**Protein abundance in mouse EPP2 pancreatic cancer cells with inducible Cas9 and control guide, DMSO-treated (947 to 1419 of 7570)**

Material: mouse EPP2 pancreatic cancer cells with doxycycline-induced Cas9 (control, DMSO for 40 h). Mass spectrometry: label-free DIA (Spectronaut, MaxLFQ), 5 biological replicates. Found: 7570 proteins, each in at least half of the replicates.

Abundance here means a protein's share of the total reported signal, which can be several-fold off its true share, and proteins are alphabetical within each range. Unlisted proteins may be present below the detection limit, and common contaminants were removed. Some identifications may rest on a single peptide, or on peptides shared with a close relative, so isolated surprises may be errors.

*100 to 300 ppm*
Acat2 [Q8CAY6]
Actr2 [P61161]
Ada [P03958]
Afdn [Q9QZQ1]
Ahcyl1 [Q80SW1]
Akr1b8 [P45377]
Ampd2 [Q9DBT5]
Anln [Q8K298]
Anxa11 [P97384]
Ap2a1 [P17426]
Arf4 [P61750]
Arl6ip5 [Q8R5J9]
Arpc3 [Q9JM76]
Atad3a [Q925I1]
Atp1b3 [P97370]
Atp5mk [Q78IK2]
Atp5pd [Q9DCX2]
Atp6v1b2 [P62814]
Bag6 [Q9Z1R2]
Blvra [Q9CY64]
Bpnt1 [Q9Z0S1]
Bri3bp [Q8BXV2]
Capns1 [O88456]
Carm1 [Q9WVG6]
Cggbp1 [Q8BHG9]
Chd3 [B1AR17]
Ckap4 [Q8BMK4]
Clns1a [Q61189]
Cluh [Q5SW19]
Cmpk1 [Q9DBP5]
Cndp2 [Q9D1A2]
Cnn2 [Q08093]
Colgalt1 [Q8K297]
Cops6 [O88545]
Cox4i1 [P19783]
Cpsf1 [Q9EPU4]
Cpsf3 [Q9QXK7]
Csk [P41241]
Csnk2a1 [Q60737]
Csrp1 [P97315]
Cstb [Q62426]
Ctnna1 [P26231]
Ctnnd1 [P30999]
Dcps [Q9DAR7]
Dctn3 [Q9Z0Y1]
Ddx23 [D3Z0M9]
Ddx56 [Q9D0R4]
Dlat [Q8BMF4]
Dnajb11 [Q99KV1]
Dpp3 [Q99KK7]
Dync1i2 [O88487]
Edc4 [Q3UJB9]
Edf1 [Q9JMG1]
Eif1b [Q9CXU9]
Eif2b3 [B1AUN2]
Eif2b4 [Q61749]
Eif4g3 [Q80XI3]
Elp3 [Q9CZX0]
Epb41l2 [O70318]
Ergic1 [Q9DC16]
Etfa [Q99LC5]
Etfb [Q9DCW4]
Exosc8 [Q9D753]
Faf1 [P54731]
FAM120A [Q6A0A9]
Fh [P97807]
Fip1l1 [Q9D824]
Fkbp10 [Q61576]
Fkbp11 [Q9D1M7]
Fkbp2 [P45878]
Fkbp5 [Q64378]
Flii [Q9JJ28]
Fndc3a [Q8BX90]
Gak [Q99KY4]
Gar1 [Q9CY66]
Gfpt1 [P47856]
Gfus [P23591]
Glo1 [Q9CPU0]
Gstm1 [P10649]
Gstm7 [Q80W21]
Gtf2a1l [Q8R4I4]
H3c1 [P68433]
Hat1 [Q8BY71]
Heatr3 [Q8BQM4]
Hells [Q60848]
Hmgn2 [P09602]
Hnrnpll [Q921F4]
Hp1bp3 [Q3TEA8]
Hspa14 [Q99M31]
Hspa4l [P48722]
Htra2 [Q9JIY5]
Iars2 [Q8BIJ6]
Idh3b [Q91VA7]
Igf2r [Q07113]
Impdh1 [P50096]
Kif11 [Q6P9P6]
Kif2a [P28740]
Kif2c [Q922S8]
Kif5b [Q61768]
Lig1 [P37913]
Lman1 [Q9D0F3]
Lonp1 [Q8CGK3]
Lrrc40 [Q9CRC8]
Lsm4 [Q9QXA5]
Lsm7 [Q9CQQ8]
Luc7l2 [Q7TNC4]
Manf [Q9CXI5]
Map2k2 [Q63932]
Map2k4 [P47809]
Med12 [A2AGH6]
Memo1 [Q91VH6]
Mob1a [Q921Y0]
Mri1 [Q9CQT1]
Mrps34 [Q9JIK9]
Msh6 [P54276]
Mta3 [Q924K8]
Mtatp8 [P03930]
Myl6 [Q60605]
Naa25 [Q8BWZ3]
Naa50 [Q6PGB6]
Ncapd2 [Q8K2Z4]
Ncbp1 [Q3UYV9]
Ndufs1 [Q91VD9]
Nedd8 [P29595]
Nemf [Q8CCP0]
Nherf1 [P70441]
Niban2 [Q8R1F1]
Nif3l1 [Q9EQ80]
Nip7 [Q9CXK8]
Nle1 [Q8VEJ4]
Nob1 [Q8BW10]
Nras [P08556]
Nudcd1 [Q6PIP5]
Nudcd2 [Q9CQ48]
Numa1 [E9Q7G0]
Nup107 [Q8BH74]
Nup50 [Q9JIH2]
Nup98 [Q6PFD9]
Ogt [Q8CGY8]
Oxsr1 [Q6P9R2]
Pacsin2 [Q9WVE8]
Pbk [Q9JJ78]
Pdcd10 [Q8VE70]
Pdcd6 [P12815]
Pdcl3 [Q8BVF2]
Pdxdc1 [Q99K01]
Pelp1 [Q9DBD5]
Pgp [Q8CHP8]
Phf5a [P83870]
Pitpna [P53810]
Pitpnb [P53811]
Pitrm1 [Q8K411]
Plod2 [Q9R0B9]
Plrg1 [Q922V4]
Pmm2 [Q9Z2M7]
Pmpcb [Q9CXT8]
Pnpt1 [Q8K1R3]
Poldip3 [Q8BG81]
Polr2a [P08775]
Polr2b [Q8CFI7]
Por [P37040]
Ppih [Q9D868]
Ppp1r18 [Q8BQ30]
Ppp2r1b [Q7TNP2]
Pqbp1 [Q91VJ5]
Prdx5 [P99029]
Prkacb [P68181]
Prpf3 [Q922U1]
Prpf4 [Q9DAW6]
Psme3 [P61290]
Psmg1 [Q9JK23]
Ptcd3 [Q14C51]
Pus1 [Q9WU56]
Qdpr [Q8BVI4]
Rab10 [P61027]
Rab1b [Q9D1G1]
Rab21 [P35282]
Rad23b [P54728]
Ranbp3 [Q9CT10]
Rbm12 [Q8R4X3]
Rbm22 [Q8BHS3]
Rfc2 [Q9WUK4]
Rfc3 [Q8R323]
Rfc4 [Q99J62]
Rpn2 [Q9DBG6]
Rrp12 [Q6P5B0]
Rsu1 [Q01730]
Safb [D3YXK2]
Sart3 [Q9JLI8]
Sdhb [Q9CQA3]
Sec13 [Q9D1M0]
Sf3b6 [P59708]
Sh3gl1 [Q62419]
Slc16a1 [P53986]
Slc25a24 [Q8BMD8]
Slc3a2 [P10852]
Smarca4 [Q3TKT4]
Smarcc1 [P97496]
Smyd5 [Q3TYX3]
Snrnp40 [Q6PE01]
Snrpf [P62307]
Snrpg [P62309]
Snx12 [O70493]
Snx3 [O70492]
Spag7 [Q7TNE3]
Srp54 [P14576]
Srp68 [Q8BMA6]
Srp72 [F8VQC1]
Srsf11 [Q3UIX4]
Srsf9 [Q9D0B0]
Ssr4 [Q62186]
Stom [P54116]
Stub1 [Q9WUD1]
Taf15 [Q8BQ46]
Tango6 [Q8C3S2]
Tars3 [Q8BLY2]
Tfg [Q9Z1A1]
Tia1 [P52912]
Tk1 [P04184]
Tm9sf3 [Q9ET30]
Tmem33 [Q9CR67]
Tnpo3 [Q6P2B1]
Tomm70 [Q9CZW5]
Tpd52l2 [Q9CYZ2]
Tpm2 [P58774]
Tpm3-rs7 [D3Z2H9]
Tpm4 [Q6IRU2]
Tsen2 [Q6P7W5]
Tuba1c [P68373]
Txndc9 [Q9CQ79]
Ubap2 [Q91VX2]
Ube2t [Q9CQ37]
Ube2z [Q3UE37]
Ubtf [P25976]
Uggt1 [Q6P5E4]
Uhrf1 [Q8VDF2]
Uso1 [Q9Z1Z0]
Vapb [Q9QY76]
Vps29 [Q9QZ88]
Wars1 [P32921]
Wdr5 [P61965]
Ythdf2 [Q91YT7]
Zc3h15 [Q3TIV5]
Znf706 [Q9D115]

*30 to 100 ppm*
Aaas [P58742]
Acaa2 [Q8BWT1]
Acadm [P45952]
Aco1 [P28271]
Acsl4 [Q9QUJ7]
Actr1a [P61164]
Akr1b10 [G5E895]
Anapc1 [P53995]
Ankrd17 [Q99NH0]
Ap1b1 [O35643]
Ap1m1 [P35585]
Ap2s1 [P62743]
Arf5 [P84084]
Arl1 [P61211]
Atp5if1 [O35143]
Atp6v1a [P50516]
Birc6 [O88738]
Bop1 [P97452]
Btf3l4 [Q9CQH7]
Bud31 [Q6PGH1]
Bysl [O54825]
Camk2d [Q6PHZ2]
Capns2 [Q9D7J7]
Cast [P51125]
Ccar2 [Q8VDP4]
Cd44 [P15379]
Cdc34 [Q8CFI2]
Cdk7 [Q03147]
Cdk9 [Q99J95]
Cdkn2a [Q64364]
Cherp [Q8CGZ0]
Chlsn [Q9CXL3]
Chordc1 [Q9D1P4]
Cip2a [Q8BWY9]
Clpx [Q9JHS4]
Cope [O89079]
Cops5 [O35864]
Coro1c [Q9WUM4]
Csl [Q80X68]
Csnk1a1 [Q8BK63]
Csnk2a2 [O54833]
Ctbp1 [O88712]
Ctnnbl1 [Q9CWL8]
Ctps2 [P70303]
Ctsl [P06797]
Cul1 [Q9WTX6]
Cul3 [Q9JLV5]
Cyc1 [Q9D0M3]
Cyp51a1 [Q8K0C4]
Dbi [P31786]
Ddx20 [Q9JJY4]
Denr [Q9CQJ6]
Dimt1 [Q9D0D4]
Dnaaf5 [B9EJR8]
Dnaja3 [Q99M87]
Dnajc2 [P54103]
Dnajc7 [Q9QYI3]
Dock11 [A2AF47]
Dtymk [P97930]
Dync1li1 [Q8R1Q8]
Eci1 [P42125]
Efcab7 [Q8VDY4]
Eif1ax [Q8BMJ3]
Elmo2 [Q8BHL5]
Elp2 [Q91WG4]
ENSEMBL:ENSBTAP00000024146, taurus) similar to alpha-2-macroglobulin isoform 1
Eppk1 [Q8R0W0]
Eral1 [Q9CZU4]
Erp44 [Q9D1Q6]
Exosc7 [Q9D0M0]
Exosc9 [Q9JHI7]
Fads1 [Q920L1]
Faf2 [Q3TDN2]
Fbxl22 [Q8C7B6]
Fhl3 [Q9R059]
Gatad2a [Q8CHY6]
Gatad2b [Q8VHR5]
Gcat [O88986]
Gfpt2 [Q9Z2Z9]
Gigyf2 [Q6Y7W8]
Glg1 [Q61543]
Glod4 [Q9CPV4]
Gmfb [Q9CQI3]
Gnas [Q6R0H7]
Gnl3 [Q8CI11]
Grwd1 [Q810D6]
Gsn [P13020]
Gtf2i [Q9ESZ8]
Gtpbp4 [Q99ME9]
H1-0 [P10922]
Heatr1 [G3X9B1]
Hectd1 [Q69ZR2]
Idh3g [P70404]
Ik [Q9Z1M8]
Ilkap [Q8R0F6]
Itpa [Q9D892]
Iws1 [Q8C1D8]
Lin7a [Q8JZS0]
Lrrfip1 [Q3UZ39]
Lsm12 [Q9D0R8]
Lsm14a [Q8K2F8]
Map1b [P14873]
Map1s [Q8C052]
Map2k1 [P31938]
Map2k3 [O09110]
Map7d1 [A2AJI0]
Mcts1 [Q9DB27]
Mdn1 [J3QMC5]
Mki67 [E9PVX6]
Mrps17 [Q9CQE3]
Mrps23 [Q8VE22]
Mrps27 [Q8BK72]
Mrps31 [Q61733]
Mrps6 [P58064]
Mtco2 [P00405]
Mydgf [Q9CPT4]
Myo1c [Q9WTI7]
Nfia [Q02780]
Nln [Q91YP2]
Nmt2 [O70311]
Nomo1 [Q6GQT9]
Nsf [P46460]
Nt5c [Q9JM14]
Nudt5 [Q9JKX6]
Nup153 [E9Q3G8]
Nup35 [Q8R4R6]
Nup37 [Q9CWU9]
Nup85 [Q8R480]
Nup88 [Q8CEC0]
Pafah1b3 [Q61205]
Pdcd11 [Q6NS46]
Pfdn2 [O70591]
Pgam5 [Q8BX10]
Pgm1 [Q9D0F9]
Pgm2 [Q7TSV4]
Pin4 [Q9CWW6]
Plk1 [Q07832]
Plod3 [Q9R0E1]
Pmpca [Q9DC61]
Pnp [P23492]
Pold1 [P52431]
Poldip2 [Q91VA6]
Polr2c [P97760]
Pop1 [Q8K205]
Ppme1 [Q8BVQ5]
Ppp1r12a [Q9DBR7]
Ppp1r7 [Q3UM45]
Ppp3cb [P48453]
Ppp4r1 [Q8K2V1]
Prkaa1 [Q5EG47]
Prkaca [P05132]
Prkar2b [P31324]
Prpf40a [Q9R1C7]
Prpsap1 [Q9D0M1]
Prpsap2 [Q8R574]
Psmg2 [Q9EST4]
Psph [Q99LS3]
Ptk7 [Q8BKG3]
Pura [P42669]
Pygb [Q8CI94]
Pygm [Q9WUB3]
Qtrt1 [Q9JMA2]
Rab34 [Q64008]
Rad21 [Q61550]
Rap1gds1 [E9Q912]
Rbms1 [Q91W59]
Rbpj [P31266]
Rdh11 [Q9QYF1]
Rnps1 [Q99M28]
Rock2 [P70336]
Rpa2 [Q62193]
Rps6ka3 [P18654]
Rrbp1 [Q99PL5]
Rrp1b [Q91YK2]
Rtn3 [Q9ES97]
Sart1 [Q9Z315]
Sec23a [Q01405]
Sec23b [Q9D662]
Sec23ip [Q6NZC7]
Sec24b [Q80ZX0]
Sec24c [G3X972]
Sec61a1 [P61620]
Sec61a2 [Q9JLR1]
Sephs1 [Q8BH69]
Sigmar1 [O55242]
Slc2a1 [P17809]
Slx9 [P58468]
Smarcb1 [Q9Z0H3]
Smchd1 [Q6P5D8]
Smndc1 [Q8BGT7]
Smu1 [Q3UKJ7]
Snrpb2 [Q9CQI7]
Snx1 [Q9WV80]
Snx2 [Q9CWK8]
Snx5 [Q9D8U8]
Stk24 [Q99KH8]
Stt3a [P46978]
Sucla2 [Q9Z2I9]
Sumo1 [P63166]
Taf1 [Q80UV9]
Tax1bp1 [Q3UKC1]
Tbc1d15 [Q9CXF4]
Tes [P47226]
Tial1 [P70318]
Tm9sf2 [P58021]
Tmed10 [Q9D1D4]
Tmed5 [Q9CXE7]
Trmt2a [Q8BNV1]
Trnt1 [Q8K1J6]
Uba3 [Q8C878]
Uba6 [Q8C7R4]
Ubfd1 [Q78JW9]
Ubr4 [A2AN08]
Uck2 [Q99PM9]
Ufd1 [P70362]
Uqcrfs1 [Q9CR68]
Usp48 [Q3V0C5]
Usp9x [P70398]
Vat1 [Q62465]
Vps4b [P46467]
Vta1 [Q9CR26]
Wbp11 [Q923D5]
Wdr12 [Q9JJA4]
Wrnip1 [Q91XU0]
Xpot [Q9CRT8]
Xrcc5 [P27641]
Ythdf3 [Q8BYK6]
Zc3h7a [E9PWW6]
Zzef1 [Q5SSH7]